Title: Equus caballus PSMD3, Proteasome 26S subunit, non-ATPase 3

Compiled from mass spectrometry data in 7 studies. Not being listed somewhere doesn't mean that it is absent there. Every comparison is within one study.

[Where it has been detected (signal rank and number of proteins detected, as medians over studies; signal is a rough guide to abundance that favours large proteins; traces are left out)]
• myofibroblasts — no. 640 of 3200 (1 study)
• right ventricle — no. 1000 of 4600 (1 study)
• right atrium — no. 920 of 3900 (2 studies, 910 to 920)
• left atrium — no. 840 of 3100 (3 studies, 720 to 1100)
• left ventricle — no. 960 of 3600 (2 studies, 900 to 1000)
• deep digital flexor tendon — no. 1100 of 3900 (1 study)
• superficial digital flexor tendon — no. 1200 of 4600 (1 study)
• common digital extensor tendon — no. 1200 of 3800 (1 study)
• endometrium — no. 940 of 2000 (1 study)
• articular cartilage — no. 1600 of 3000 (1 study)